## Gallus gallus OSBPL11 (Oxysterol-binding protein)

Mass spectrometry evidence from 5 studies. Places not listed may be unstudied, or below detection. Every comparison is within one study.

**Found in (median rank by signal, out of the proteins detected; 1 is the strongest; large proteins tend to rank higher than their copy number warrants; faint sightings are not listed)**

- bursa of Fabricius (Gallus gallus with Reticuloendotheliosis virus) — rank 2200 of 5600 (1 study)
- DT40 cells — rank 3300 of 6100 (1 study)
- liver — rank 3300 of 5300 (1 study)
- midbrain — rank 3800 of 5800 (1 study)
- chondrogenic micromass culture — rank 4000 of 5900 (1 study)